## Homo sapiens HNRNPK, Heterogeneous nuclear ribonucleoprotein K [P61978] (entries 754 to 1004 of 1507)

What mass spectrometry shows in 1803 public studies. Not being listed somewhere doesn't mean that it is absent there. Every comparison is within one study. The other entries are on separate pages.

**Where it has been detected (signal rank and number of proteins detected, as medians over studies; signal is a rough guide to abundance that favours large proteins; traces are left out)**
• bile duct | #190 of 2800 (2 studies, 110 to 280)
• OMM2.3 cells | #210 of 3300 (1 study)
• kidney tubules | #260 of 5000 (1 study)
• esophagus | #200 of 2800 (6 studies, 72 to 260)
• decidua | #170 of 1900 (1 study)
• skin | #160 of 1800 (17 studies, middle half 130 to 200)
• cultured adipocytes | #300 of 6000 (1 study)
• gingival epithelial cells | #130 of 1100 (1 study)
• NUGC-4 cells | #190 of 2300 (1 study)
• soleus muscle | #270 of 4700 (2 studies, 180 to 350)
• spinal cord | #110 of 820 (1 study)
• anterior lens capsule | #290 of 5500 (1 study)
• visceral adipose tissue | #190 of 2300 (3 studies, 140 to 260)
• MDA-MB-415 cells | #250 of 4000 (1 study)
• occipital cortex | #250 of 3800 (1 study)
• anus | #200 of 2600 (1 study)
• vertebra bone marrow | #300 of 5400 (1 study)
• chorionic villi | #140 of 1100 (2 studies, 100 to 180)
• cultured breast cell line | #340 of 6900 (1 study)
• mitral valve | #230 of 3000 (1 study)
• reticulocytes | #140 of 1200 (1 study)
• adipocytes | #260 of 3700 (2 studies, 230 to 280)
• dental pulp | #120 of 870 (1 study)
• cerebellar cortex | #140 of 1100 (2 studies, 56 to 230)
• liver | #290 of 4700 (21 studies, middle half 240 to 350)
• pancreatic tumor stroma | #180 of 1900 (1 study)
• 3D intestinal model (Homo sapiens with Entamoeba histolytica) | #150 of 1200 (1 study)
• endometrial stromal cells | #150 of 1300 (1 study)
• osteoblasts | #370 of 7100 (1 study)
• right atrium | #320 of 5200 (2 studies, 310 to 320)
• dermis | #210 of 2300 (3 studies, 200 to 240)
• chorionic villus | #110 of 680 (1 study)
• iris | #230 of 2800 (1 study)
• skeletal muscle myotubes | #260 of 3400 (2 studies, 170 to 340)
• SU-DIPGXIII cells | #230 of 2600 (1 study)
• mature monocyte-derived dendritic cells | #280 of 3800 (1 study)
• aortic valve | #280 of 3800 (1 study)
• monocyte-derived mature dendritic cells (Homo sapiens with Human alphaherpesvirus 1) | #280 of 3900 (1 study)
• pancreatic stellate cells | #230 of 2600 (2 studies, 52 to 420)
• HepaRG cells | #220 of 2200 (3 studies, 130 to 320)
• liver spheroids | #280 of 3700 (2 studies, 280 to 290)
• macrophages | #280 of 3600 (2 studies, 260 to 310)
• skull bone marrow | #310 of 4300 (1 study)
• dermal interstitial fluid | #170 of 1300 (1 study)
• amnion | #220 of 2100 (1 study)
• intracellular in epithelial cells (Pseudomonas aeruginosa with Homo sapiens) | #310 of 4200 (1 study)
• kidney tubulointerstitium | #400 of 6800 (1 study)
• skin dermal-epidermal junction | #150 of 920 (1 study)
• hepatocyte-like cells | #280 of 3300 (1 study)
• carotid atherosclerotic plaque | #270 of 3000 (2 studies, 200 to 340)
• premotor cortex | #300 of 3700 (1 study)
• nasopharyngeal swab (Homo sapiens with Severe acute respiratory syndrome coronavirus 2) | #49 of 100 (1 study)
• vertebral bone | #92 of 360 (1 study)
• dorsolateral prefrontal cortex | #270 of 2800 (1 study)
• middle temporal gyrus | #290 of 3200 (1 study)
• monocyte-derived mature dendritic cells (Homo sapiens with Human alphaherpesvirus 2) | #320 of 3900 (1 study)
• left atrium | #370 of 5300 (1 study)
• jaw bone | #70 of 190 (1 study)
• primary hepatocytes | #360 of 4900 (3 studies, 310 to 440)
• mature monocyte-derived dendritic cells (Homo sapiens with human herpesvirus 1) | #320 of 3800 (1 study)
• 3D intestinal model | #170 of 1100 (1 study)
• vestibular schwannoma | #120 of 530 (1 study)
• small intestine epithelium | #160 of 890 (1 study)
• MNT-1 cells | #400 of 5800 (2 studies, 100 to 700)
• epiretinal membrane | #180 of 1200 (1 study)
• sensorimotor cortex | #300 of 3200 (1 study)
• cerebral cortex | #370 of 4600 (6 studies, 38 to 450)
• hepatocytes | #320 of 3500 (7 studies, 180 to 430)
• KKU-100 cells | #61 of 130 (1 study)
• infrarenal aorta | #260 of 2300 (1 study)
• mature monocyte-derived dendritic cells (Homo sapiens with human herpesvirus 2) | #340 of 3800 (1 study)
• left ventricle | #390 of 5000 (5 studies, 220 to 480)
• heart | #300 of 2800 (5 studies, 290 to 660)
• stratum corneum | #340 of 3500 (1 study)
• bone marrow-derived mesenchymal stromal cells | #140 of 650 (1 study)
• kidney stone | #120 of 400 (1 study)
• motor cortex | #320 of 3000 (1 study)
• olfactory mucosa | #340 of 3300 (1 study)
• subcutaneous adipose tissue | #330 of 3100 (4 studies, 220 to 540)
• frontal cortex | #360 of 3500 (6 studies, 330 to 420)
• temporal cortex | #430 of 4800 (2 studies, 400 to 450)
• parietal cortex | #380 of 3700 (1 study)
• hepatocyte spheroids | #350 of 3200 (3 studies, 120 to 380)
• WM989-A6-G3 cells | #110 of 280 (1 study)
• skull | #420 of 4200 (2 studies, 170 to 660)
• thrombus | #310 of 2300 (1 study)
• cartilage | #160 of 620 (1 study)
• olfactory bulb | #360 of 3000 (2 studies, 120 to 610)
• uterine fluid | #330 of 2400 (1 study)
• leukocytes | #200 of 880 (1 study)
• arterial media | #170 of 670 (1 study)
• peripheral nerve | #140 of 450 (1 study)
• lung fibroblasts on scaffold | #140 of 390 (1 study)
• temporal lobe | #430 of 3800 (1 study)
• gastric tumor tissue immune cells | #280 of 1600 (1 study)
• cervix | #150 of 460 (1 study)
• muscle-tendon tissue | #400 of 3000 (1 study)
• meninges | #380 of 2800 (2 studies, 290 to 470)
• sonicate fluid | #320 of 1900 (2 studies, 260 to 360)
• seminal vesicle | #320 of 1800 (1 study)
• left atrial appendage | #350 of 2200 (1 study)
• synovial membrane | #630 of 7000 (1 study)
• femoral artery | #460 of 3600 (1 study)
• medulla oblongata | #430 of 2900 (1 study)
• HFF cells infected with parasites (Toxoplasma gondii with Homo sapiens) | #500 of 4000 (1 study)
• mammary gland | #240 of 950 (1 study)
• heart left ventricle | #450 of 3100 (5 studies, 270 to 500)
• hippocampus | #520 of 4100 (3 studies, 360 to 740)
• white matter | #360 of 2000 (6 studies, 240 to 720)
• SNU-475 cells | #260 of 1000 (1 study)
• myocardium | #430 of 2800 (1 study)
• appendix | #370 of 2000 (1 study)
• interventricular septum | #610 of 5400 (1 study)
• left ventricle myocardium | #430 of 2700 (3 studies, 350 to 520)
• right atrial appendage | #530 of 3900 (1 study)
• platelets | #470 of 3100 (7 studies, 130 to 1200)
• right ventricle myocardium | #440 of 2600 (1 study)
• trigeminal ganglion | #410 of 2300 (1 study)
• skeletal muscle interstitial fluid | #170 of 380 (1 study)
• outer annulus fibrosus | #340 of 1500 (1 study)
• substantia nigra | #500 of 3200 (4 studies, 380 to 560)
• bronchoalveolar lavage fluid | #380 of 1800 (5 studies, 210 to 750)
• coronary artery | #260 of 880 (1 study)
• ocular surface | #360 of 1600 (1 study)
• thoracic aorta | #740 of 6800 (1 study)
• prefrontal cortex | #370 of 1600 (3 studies, 320 to 390)
• abdominal aorta | #230 of 600 (1 study)
• olfactory neuroepithelial cells | #520 of 2900 (1 study)
• gingival crevicular fluid (Homo sapiens with microbial community) | #480 of 2500 (1 study)
• intervertebral disc (Homo sapiens with Mycobacterium tuberculosis) | #370 of 1400 (1 study)
• sputum | #390 of 1400 (4 studies, 270 to 450)
• vertebral bone marrow | #290 of 760 (1 study)
• sural nerve | #320 of 920 (1 study)
• BxPC-3 cells | #570 of 2800 (4 studies, 43 to 1100)
• gastric tumor tissue | #420 of 1500 (1 study)
• brainstem | #690 of 4000 (1 study)
• skeletal muscle | #500 of 2100 (17 studies, middle half 430 to 570)
• Hs68 cells | #380 of 1200 (1 study)
• blood platelets | #490 of 1900 (3 studies, 470 to 690)
• cerebral arteries | #240 of 430 (1 study)
• skeletal muscle fibers | #540 of 2200 (7 studies, 350 to 860)
• bronchoalveolar lavage fluid (Homo sapiens with Severe acute respiratory syndrome coronavirus 2) | #320 of 720 (1 study)
• low-grade serous ovarian cancer cells | #680 of 3400 (1 study)
• follicular fluid | #370 of 980 (1 study)
• umbilical artery | #270 of 500 (1 study)
• inner limiting membrane | #320 of 670 (1 study)
• gingival crevicular fluid | #370 of 880 (1 study)
• brain parenchyma | #300 of 570 (1 study)
• lymph node perfusate | #480 of 1500 (1 study)
• amniotic fluid cells | #600 of 2200 (2 studies, 78 to 1100)
• uterosacral ligament | #380 of 870 (1 study)
• intervertebral disc | #480 of 1400 (1 study)
• articular cartilage | #330 of 630 (3 studies, 190 to 420)
• inner annulus fibrosus | #410 of 970 (1 study)
• mural thrombus | #550 of 1700 (1 study)
• blood plasma | #330 of 600 (4 studies, 190 to 600)
• blood serum | #420 of 980 (2 studies, 410 to 430)
• type 2 skeletal muscle fibers | #600 of 1900 (1 study)
• brain capillary | #270 of 390 (1 study)
• surgical drain fluid | #570 of 1700 (1 study)
• nasal secretions | #530 of 1400 (1 study)
• red blood cells | #410 of 800 (4 studies, 260 to 480)
• cerebral thrombus | #340 of 530 (1 study)
• lens | #460 of 980 (1 study)
• bile | #670 of 2000 (2 studies, 420 to 910)
• 3D bone model | #880 of 3300 (1 study)
• tear fluid | #790 of 2700 (6 studies, 520 to 840)
• nucleus pulposus | #440 of 830 (1 study)
• gastric tumor stroma | #600 of 1500 (1 study)
• blood | #740 of 2200 (2 studies, 400 to 1100)
• saliva (microbial community with Homo sapiens) | #540 of 1100 (1 study)
• type 1 skeletal muscle fibers | #700 of 1900 (1 study)
• 2-cell embryo | #1300 of 6100 (1 study)
• germinal vesicle oocytes | #1300 of 6000 (1 study)
• drain fluid | #660 of 1500 (1 study)
• NP/inner annulus fibrosus | #580 of 990 (1 study)
• sperm | #1300 of 5000 (5 studies, 340 to 1800)
• saliva | #530 of 770 (3 studies, 330 to 570)
• cerebrospinal fluid | #620 of 1000 (1 study)
• SaOS-2 cells | #1700 of 7000 (1 study)
• infected red blood cells (Plasmodium falciparum with Homo sapiens) | #900 of 1900 (1 study)
• temporal artery | #1400 of 4200 (1 study)
• occipital artery | #1500 of 4200 (1 study)
• urine | #1100 of 2100 (2 studies, 800 to 1300)
• oocytes | #1100 of 1900 (1 study)
• bone marrow leukemic blasts | #1200 of 2200 (1 study)
• cervical squamous cell carcinoma cells | #2600 of 6300 (1 study)
• dental plaque (microbial community with Homo sapiens) | #1700 of 2500 (1 study)
• OKF6/TERT1 cells | #2800 of 4100 (1 study)

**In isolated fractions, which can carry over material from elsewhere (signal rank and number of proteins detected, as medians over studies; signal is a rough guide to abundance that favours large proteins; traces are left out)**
• BEAS-2B cells, nucleus | #4 of 3600 (1 study)
• HAP1 cells, nucleus | #8 of 2400 (1 study)
• Jurkat cells, nucleus | #8 of 1900 (1 study)
• naive pluripotent stem cells, chromatin | #14 of 5600 (1 study)
• HEK293 cells, Sarkosyl-soluble fraction | #11 of 3300 (1 study)
• HEK293 cells, nucleoplasm | #12 of 3700 (2 studies, 10 to 14)
• KBM-7 cells, chromatin | #15 of 3200 (1 study)
• pancreatic cancer cell lines, nucleus | #14 of 2800 (1 study)
• kidney organoids, cellular fraction | #20 of 4100 (1 study)
• rhabdomyosarcoma cells, membranes | #21 of 4500 (1 study)
• HD-MB03 cells, nucleus | #16 of 2200 (1 study)
• NCI-H358 cells in decellularized lung scaffold, extracellular matrix extract (Homo sapiens with Rattus norvegicus) | #19 of 3000 (1 study)
• REH cells, nucleus | #13 of 1400 (1 study)
• U2OS cells, chromatin | #23 of 3600 (2 studies, 9 to 37)
• HEK293 cells, chromatin | #26 of 4500 (1 study)
• MDA-MB-231 cells, nucleus | #29 of 4600 (1 study)
• kidney organoids, extracellular matrix | #26 of 3500 (1 study)
• U2OS cells, nucleus | #22 of 2300 (2 studies, 18 to 25)
• MIA PaCa-2 cells, membranes | #22 of 2300 (1 study)
• RPE1 cells, chromatin | #32 of 4600 (1 study)
• HEK293F cells, nucleus | #34 of 5100 (1 study)
• K562 cells, NP-40-soluble fraction | #35 of 5400 (1 study)
• HEK293 cells, soluble fraction | #32 of 4300 (1 study)
• HEK293T cells, FUS droplets | #24 of 2400 (1 study)
• MDS-L cells, nucleus | #25 of 2400 (1 study)
• fetal cortex cerebroids, soluble ECM fraction | #28 of 2800 (1 study)
• fibroblasts, nucleus (Homo sapiens with Murine respirovirus) | #44 of 6600 (1 study)
• SU-DHL-5 cells, chromatin | #33 of 3400 (1 study)
• fibroblasts, nucleus | #47 of 6600 (1 study)
• A549 cells, nucleus | #23 of 1500 (1 study)
• U2OS cells, microtubule-enriched residue | #33 of 2800 (1 study)
• KU812 cells, RNA-binding proteome | #24 of 1400 (1 study)
• BLaER1 cells, chromatin | #46 of 4800 (1 study)
• HCT116 cells, nucleus | #37 of 3100 (4 studies, 9 to 100)
• KG-1a cells, SMA-resistant membranes | #35 of 2700 (1 study)
• HL-60 cells, nucleus | #28 of 1600 (2 studies, 14 to 41)
• engineered vascular tissue, ECM-enriched extract (guanidine) | #62 of 7800 (1 study)
• OMM2.5 cells, extracellular vesicles | #28 of 1600 (1 study)
• HEK293 cells, nucleus | #25 of 1200 (1 study)
• HCT116 cells, mitochondria | #38 of 2700 (1 study)
• HEK293 cells, exported nanoparticle-condensate complexes | #38 of 2500 (1 study)
• NGP cells, plasma membrane | #56 of 5500 (1 study)
• fetal cortex cerebroids, cellular CHAPS-soluble fraction | #41 of 2700 (1 study)
• 16HBE14o- cells, microvesicles | #49 of 3800 (1 study)
• foreskin fibroblasts, nucleus | #57 of 4500 (1 study)
• OE21 cells, culture medium | #30 of 1200 (1 study)
• SiHa cells, cytoplasm | #40 of 2200 (1 study)
• engineered vascular tissue, soluble extract | #80 of 8100 (1 study)
• HCT116 cells, membranes | #52 of 3100 (2 studies, 47 to 57)
• RPE1 cells, DNA-protein cross-links | #49 of 2200 (1 study)
• KE-37 cells, centrosomes | #59 of 3000 (1 study)
• IMR-90 cells, insoluble fraction | #97 of 7300 (1 study)
• MEG-01 cells, secretome | #56 of 2300 (1 study)
• NCCIT cells, membranes | #70 of 3400 (1 study)
• SH-SY5Y cells, extracellular neuromelanin-like granules | #53 of 1900 (1 study)
• MCF7 cells, nucleus | #39 of 980 (1 study)
• glioblastoma cells, mitochondria-associated membranes | #110 of 7500 (1 study)
• HEK293T cells, polyG inclusions | #30 of 520 (1 study)
• HL-60 cells, SMA-resistant membranes | #49 of 1400 (1 study)
• virions (Zaire ebolavirus with Homo sapiens) | #79 of 3300 (1 study)
• Huh7 cells, nucleus | #91 of 4200 (1 study)
• JEG-3 cells, extracellular vesicles (Homo sapiens with Zika virus) | #58 of 1600 (1 study)